# Fibrinogen alpha chain (FGA) in Oryctolagus cuniculus

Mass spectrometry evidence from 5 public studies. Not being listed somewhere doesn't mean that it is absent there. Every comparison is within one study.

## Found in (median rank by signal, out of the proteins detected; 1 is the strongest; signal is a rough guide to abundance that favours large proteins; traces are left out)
heart left ventricle [#110 of 4300 (1 study)]
liver [#300 of 800 (3 studies, 230 to 670)]
liver (Oryctolagus cuniculus with Rabbit haemorrhagic disease virus) [#450 of 1200 (1 study)]

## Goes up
6 weeks after Schistosoma japonicum infection vs before infection, in serum of New Zealand rabbits depleted of albumin and IgG: 2.8x (n=3, technical repeats)